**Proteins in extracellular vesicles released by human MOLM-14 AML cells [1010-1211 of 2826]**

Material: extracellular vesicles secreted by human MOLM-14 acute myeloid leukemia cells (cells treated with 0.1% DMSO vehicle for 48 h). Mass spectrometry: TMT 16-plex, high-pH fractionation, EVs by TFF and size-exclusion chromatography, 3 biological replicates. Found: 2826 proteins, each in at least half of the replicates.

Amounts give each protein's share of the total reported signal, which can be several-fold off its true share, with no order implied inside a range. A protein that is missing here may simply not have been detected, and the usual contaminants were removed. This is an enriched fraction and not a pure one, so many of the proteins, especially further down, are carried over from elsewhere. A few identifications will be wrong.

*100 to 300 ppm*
Gene name,Protein name,Known location
ACACA,Acetyl-CoA carboxylase 1,cytoplasm and cytosol
ACO1,Cytoplasmic aconitate hydratase,cytoplasm and cytosol
ACP1,Low molecular weight phosphotyrosine protein phosphatase,cytoplasm
ADAMTS13,A disintegrin and metalloproteinase with thrombospondin motifs 13,secreted
ADD1,Alpha-adducin,cytoplasm and cytoskeleton
AIMP2,Aminoacyl tRNA synthase complex-interacting multifunctional protein 2,cytoplasm and cytosol
ANGPTL3,Angiopoietin-related protein 3,secreted and cell projection
AP2A2,AP-2 complex subunit alpha-2,cell membrane and membrane
API5,Apoptosis inhibitor 5,nucleus and cytoplasm
ARHGAP17,Rho GTPase-activating protein 17,membrane and cytoplasm
ARHGAP4,Rho GTPase-activating protein 4,cytoplasm
ARL8A,ADP-ribosylation factor-like protein 8A,late endosome membrane and lysosome
ASL,Argininosuccinate lyase,
ATP5F1B,"ATP synthase F(1) complex subunit beta, mitochondrial",mitochondrion
AZU1,Azurocidin,cytoplasmic granule membrane
BCAP31,B-cell receptor-associated protein 31,endoplasmic reticulum
BHMT/BHMT2,Betaine--homocysteine S-methyltransferase 1,cytoplasm and cytosol
BST1,ADP-ribosyl cyclase/cyclic ADP-ribose hydrolase 2,cell membrane
CACNA2D1,Voltage-dependent calcium channel subunit alpha-2/delta-1,membrane and cell membrane
CAPRIN1,Caprin-1,cytoplasm and cytoplasmic ribonucleoprotein granule
CD2AP,CD2-associated protein,cytoplasm and cytoskeleton
CD300LF,CMRF35-like molecule 1,cell membrane
CD36,Platelet glycoprotein 4,cell membrane and membrane raft
CD48,CD48 antigen,cell membrane and membrane raft
CD58,Lymphocyte function-associated antigen 3,cell membrane
CDK1,Cyclin-dependent kinase 1,nucleus and cytoplasm
CHMP1A,Charged multivesicular body protein 1a,cytoplasm and endosome membrane
CHMP3,Charged multivesicular body protein 3,cytoplasm and cytosol
CHORDC1,Cysteine and histidine-rich domain-containing protein 1,
CKAP5,Cytoskeleton-associated protein 5,cytoplasm and cytoskeleton
CLSTN2,Calsyntenin-2,postsynaptic cell membrane and endoplasmic reticulum
COL1A1,Collagen alpha-1(I) chain,secreted and extracellular space
COPS2,COP9 signalosome complex subunit 2,cytoplasm and nucleus
CRTAC1,Cartilage acidic protein 1,secreted and extracellular space
CSRP1,Cysteine and glycine-rich protein 1,nucleus
CTH,Cystathionine gamma-lyase,cytoplasm
CUL1,Cullin-1,
CUL2,Cullin-2,nucleus
CUL3,Cullin-3,nucleus and Golgi
CUL4A,Cullin-4A,
CXCR4,C-X-C chemokine receptor type 4,cell membrane and cell junction
DAZAP1,DAZ-associated protein 1,cytoplasm and nucleus
DDX1,ATP-dependent RNA helicase DDX1,nucleus and cytoplasm
DGKZ,Diacylglycerol kinase zeta,nucleus and cytoplasm
DNAJB11,DnaJ homolog subfamily B member 11,endoplasmic reticulum
DNAJC13,DnaJ homolog subfamily C member 13,early endosome and early endosome membrane
DNAJC5,DnaJ homolog subfamily C member 5,cytoplasm and cytosol
DOK2,Docking protein 2,
DYNC1LI1,Cytoplasmic dynein 1 light intermediate chain 1,cytoplasm and chromosome
ECPAS,Proteasome adapter and scaffold protein ECM29,endoplasmic reticulum and endosome
EEA1,Early endosome antigen 1,cytoplasm and early endosome membrane
EFR3A,Protein EFR3 homolog A,cell membrane and cytoplasm
EIF1AY/EIF1AX,"Eukaryotic translation initiation factor 1A, Y-chromosomal",cytoplasm
EIF3I,Eukaryotic translation initiation factor 3 subunit I,cytoplasm
EIF4G2,Eukaryotic translation initiation factor 4 gamma 2,
EIF5,Eukaryotic translation initiation factor 5,cytoplasm
EIF6,Eukaryotic translation initiation factor 6,cytoplasm and nucleus
ELMO1,Engulfment and cell motility protein 1,cytoplasm and cell membrane
ELMO2,Engulfment and cell motility protein 2,cytoplasm and cytosol
ENG,Endoglin,cell membrane
EPHB3,Ephrin type-B receptor 3,cell membrane and cell projection
EPX,Eosinophil peroxidase,cytoplasmic granule
ERP44,Endoplasmic reticulum resident protein 44,endoplasmic reticulum
EVI2A,Protein EVI2A,membrane
EWSR1,RNA-binding protein EWS,nucleus and cytoplasm
FAP,Prolyl endopeptidase FAP,cell surface and cell membrane
FARSB,Phenylalanine--tRNA ligase beta subunit,cytoplasm
FCGR2A,Low affinity immunoglobulin gamma Fc region receptor II-a,cell membrane
FGD3,"FYVE, RhoGEF and PH domain-containing protein 3",cytoplasm and cytoskeleton
GET3,ATPase GET3,cytoplasm and endoplasmic reticulum
GLRX3,Glutaredoxin-3,cytoplasm and cytosol
GPR183,G-protein coupled receptor 183,cell membrane
GRAP,GRB2-related adapter protein,membrane and synapse
H3-3A,Histone H3.3,nucleus and chromosome
HK2,Hexokinase-2,mitochondrion and cytoplasm
HNRNPDL,Heterogeneous nuclear ribonucleoprotein D-like,nucleus and cytoplasm
HNRNPF,Heterogeneous nuclear ribonucleoprotein F,nucleus and nucleoplasm
HVCN1,Voltage-gated hydrogen channel 1,cell membrane and apical cell membrane
HYOU1,Hypoxia up-regulated protein 1,endoplasmic reticulum
IDI1,Isopentenyl-diphosphate Delta-isomerase 1,peroxisome
ILF2,Interleukin enhancer-binding factor 2,nucleus and nucleolus
JAK1,Tyrosine-protein kinase JAK1,endomembrane system
JUP,Junction plakoglobin,cell junction and adherens junction
KCNAB2,Voltage-gated potassium channel subunit beta-2,cytoplasm and membrane
KHSRP,Far upstream element-binding protein 2,nucleus and cytoplasm
KIDINS220,Kinase D-interacting substrate of 220 kDa,membrane and late endosome
KIF11,Kinesin-like protein KIF11,cytoplasm and cytoskeleton
KPNA3,Importin subunit alpha-4,cytoplasm and nucleus
LGALS8,Galectin-8,cytoplasmic vesicle and cytoplasm
LGALS9/LGALS9C/LGALS9B,Galectin-9,cytoplasm and nucleus
LMAN2,Vesicular integral-membrane protein VIP36,endoplasmic reticulum and Golgi
MACF1,"Microtubule-actin cross-linking factor 1, isoforms 1/2/3/4/5",cytoplasm and cytoskeleton
MASP1,Mannan-binding lectin serine protease 1,secreted
MITD1,MIT domain-containing protein 1,late endosome membrane and midbody
MTA2,Metastasis-associated protein MTA2,nucleus
NACA,"Nascent polypeptide-associated complex subunit alpha, muscle-specific form",cytoplasm and nucleus
NANS,N-acetylneuraminate-9-phosphate synthase,
NCBP1,Nuclear cap-binding protein subunit 1,nucleus and cytoplasm
NCK2,Cytoplasmic protein NCK2,cytoplasm and endoplasmic reticulum
NID1,Nidogen-1,secreted and extracellular space
NOP56,Nucleolar protein 56,nucleus and nucleolus
NQO1,NAD(P)H dehydrogenase [quinone] 1,cytoplasm and cytosol
NUDT21,Cleavage and polyadenylation specificity factor subunit 5,nucleus and cytoplasm
OPA1,"Dynamin-like GTPase OPA1, mitochondrial",mitochondrion
P2RX7,P2X purinoceptor 7,cell membrane
PALS2,Protein PALS2,membrane
PAPSS1,Bifunctional 3'-phosphoadenosine 5'-phosphosulfate synthase 1,
PHB1,Prohibitin 1,mitochondrion and nucleus
PHB2,Prohibitin-2,mitochondrion and cytoplasm
PHPT1,14 kDa phosphohistidine phosphatase,cytoplasm
PIEZO1,Piezo-type mechanosensitive ion channel component 1,endoplasmic reticulum and cell membrane
PIK3CB,"Phosphatidylinositol 4,5-bisphosphate 3-kinase catalytic subunit beta isoform",cytoplasm and nucleus
PLA2G4A,Cytosolic phospholipase A2,cytoplasm and Golgi
PLVAP,Plasmalemma vesicle-associated protein,cell membrane and membrane
PMM2,Phosphomannomutase 2,cytoplasm
PPCS,Phosphopantothenate--cysteine ligase,
PPP1R18,Phostensin,cytoplasm and cytoskeleton
PPP1R7,Protein phosphatase 1 regulatory subunit 7,nucleus
PRDX3,"Thioredoxin-dependent peroxide reductase, mitochondrial",mitochondrion and cytoplasm
PRKACA,cAMP-dependent protein kinase catalytic subunit alpha,cytoplasm and cell membrane
PRKCSH,Glucosidase 2 subunit beta,endoplasmic reticulum
PRTN3,Myeloblastin,cytoplasmic granule and secreted
PSMB7,Proteasome subunit beta type-7,cytoplasm and nucleus
PSMC3,26S proteasome regulatory subunit 6A,cytoplasm and nucleus
PSMD8,26S proteasome non-ATPase regulatory subunit 8,
PTP4A2,Protein tyrosine phosphatase type IVA 2,cell membrane and early endosome
PTPRE,Receptor-type tyrosine-protein phosphatase epsilon,cell membrane and cytoplasm
PTPRF,Receptor-type tyrosine-protein phosphatase F,membrane
RAB31,Ras-related protein Rab-31,Golgi and early endosome
RAB5A,Ras-related protein Rab-5A,cell membrane and early endosome membrane
RHEB,GTP-binding protein Rheb,endomembrane system and lysosome
ROCK2,Rho-associated protein kinase 2,cytoplasm and cell membrane
RPL29,Large ribosomal subunit protein eL29,cytoplasm
RPL38,Large ribosomal subunit protein eL38,cytoplasm
RPS21,Small ribosomal subunit protein eS21,cytoplasm and cytosol
RPS27L,Ribosomal protein eS27-like,
RPS28,Small ribosomal subunit protein eS28,cytoplasm and cytosol
RRAS,Ras-related protein R-Ras,cell membrane
RTN4,Reticulon-4,endoplasmic reticulum and cell membrane
S100A9,Protein S100-A9,secreted and cytoplasm
SCAMP2,Secretory carrier-associated membrane protein 2,Golgi and recycling endosome membrane
SCAMP3,Secretory carrier-associated membrane protein 3,membrane
SEC13,Protein SEC13 homolog,cytoplasmic vesicle and copii-coated vesicle membrane
SEC24C,Protein transport protein Sec24C,cytoplasmic vesicle and copii-coated vesicle membrane
SEC61A1,Protein transport protein Sec61 subunit alpha isoform 1,endoplasmic reticulum
SEPTIN9,Septin-9,cytoplasm and cytoskeleton
SF3B1,Splicing factor 3B subunit 1,nucleus
SH3BGRL,Adapter SH3BGRL,cytoplasm and cytosol
SH3BGRL3,SH3 domain-binding glutamic acid-rich-like protein 3,cytoplasm and cytosol
SIGLEC7,Sialic acid-binding Ig-like lectin 7,membrane
SIGLEC9,Sialic acid-binding Ig-like lectin 9,membrane
SLC25A3,Solute carrier family 25 member 3,mitochondrion
SLC2A5,"Solute carrier family 2, facilitated glucose transporter member 5",apical cell membrane and cell membrane
SMS,Spermine synthase,
SSB,Lupus La protein,nucleus
STEAP3,Metalloreductase STEAP3,endosome membrane
STT3A,Dolichyl-diphosphooligosaccharide--protein glycosyltransferase subunit STT3A,endoplasmic reticulum
STX11,Syntaxin-11,membrane and Golgi
SUB1,Activated RNA polymerase II transcriptional coactivator p15,nucleus
SUPT16H,FACT complex subunit SPT16,nucleus and chromosome
SYNGR2,Synaptogyrin-2,cytoplasmic vesicle membrane and cytoplasmic vesicle
TBC1D13,TBC1 domain family member 13,membrane and cytoplasm
TEC,Tyrosine-protein kinase Tec,cytoplasm and cell membrane
TMBIM1,Protein lifeguard 3,membrane and lysosome
TNXB,Tenascin-X,secreted and extracellular space
TOP1,DNA topoisomerase 1,nucleus and nucleolus
TSNAX,Translin-associated protein X,cytoplasm and perinuclear region
TSPAN4,Tetraspanin-4,cell membrane
TTC7A,Tetratricopeptide repeat protein 7A,cytoplasm and cell membrane
TTYH2,Protein tweety homolog 2,cell membrane
TUBG1/TUBG2,Tubulin gamma-1 chain,cytoplasm and cytoskeleton
TXNIP,Thioredoxin-interacting protein,cytoplasm and nucleus
TXNL1,Thioredoxin-like protein 1,cytoplasm and nucleus
U2AF2,Splicing factor U2AF 65 kDa subunit,nucleus
UBE2D3/UBE2D2,Ubiquitin-conjugating enzyme E2 D3,cell membrane and endosome membrane
UBR4,E3 ubiquitin-protein ligase UBR4,cytoplasm and cytoskeleton
USP7,Ubiquitin carboxyl-terminal hydrolase 7,nucleus and cytoplasm
USP9X,Ubiquitin carboxyl-terminal hydrolase 9X,cytoplasm and cytosol
VAPA,Vesicle-associated membrane protein-associated protein A,endoplasmic reticulum and cell membrane
VASN,Vasorin,membrane and secreted
VBP1,Prefoldin subunit 3,cytoplasm and nucleus
VPS25,Vacuolar protein-sorting-associated protein 25,cytoplasm and endosome membrane
VPS28,Vacuolar protein sorting-associated protein 28 homolog,cell membrane and late endosome membrane
VPS36,Vacuolar protein-sorting-associated protein 36,cytoplasm and endosome
WASHC4,WASH complex subunit 4,early endosome
XPO7,Exportin-7,cytoplasm and nucleus

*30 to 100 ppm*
Symbol,Description,Known location
ACAP2,"Arf-GAP with coiled-coil, ANK repeat and PH domain-containing protein 2",cell membrane and endosome membrane
CMTM6,CKLF-like MARVEL transmembrane domain-containing protein 6,cell membrane and early endosome membrane
CTDSP1,Carboxy-terminal domain RNA polymerase II polypeptide A small phosphatase 1,nucleus
CYBB,NADPH oxidase 2,cell membrane
KRAS,GTPase KRas,cell membrane and endomembrane system
LMAN1,Protein ERGIC-53,endoplasmic reticulum and Golgi
MAP2K1,Dual specificity mitogen-activated protein kinase kinase 1,cytoplasm and cytoskeleton
NCAPD2,Condensin complex subunit 1,nucleus and cytoplasm
PLP2,Proteolipid protein 2,membrane
PPP1CC,Serine/threonine-protein phosphatase PP1-gamma catalytic subunit,cytoplasm and nucleus
PTPN23,Tyrosine-protein phosphatase non-receptor type 23,nucleus and cytoplasm
SACS,Sacsin,cytoplasm
SLC19A1,Reduced folate transporter,cell membrane and apical cell membrane
STING1,Stimulator of interferon genes protein,endoplasmic reticulum and cytoplasm
TM9SF3,Transmembrane 9 superfamily member 3,membrane
VAT1L,Synaptic vesicle membrane protein VAT-1 homolog-like,